Title: XP_020956816.1 (LIM and calponin homology domains-containing protein 1) in Sus scrofa

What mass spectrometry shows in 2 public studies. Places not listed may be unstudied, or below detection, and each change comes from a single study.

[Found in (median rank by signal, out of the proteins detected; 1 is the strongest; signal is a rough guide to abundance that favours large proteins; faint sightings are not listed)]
- skeletal muscle (thigh) — #700 of 1700 (1 study)
- skeletal muscle — #830 of 1800 (2 studies)
- skeletal muscle (upper arm) — #800 of 1600 (1 study)